# A8K575, StAR-related lipid transfer protein 7, mitochondrial in Homo sapiens

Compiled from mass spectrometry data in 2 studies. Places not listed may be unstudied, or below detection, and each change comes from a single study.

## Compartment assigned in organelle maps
• mitochondrion  HEK293 cells

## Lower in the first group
• human gingival fibroblasts cultured in vitro | HSV-1 infection 36 h vs 0 h | 2x (n=3)
• human gingival fibroblasts cultured in vitro | HSV-1 infection 72 h vs 0 h | 1.5x (n=3)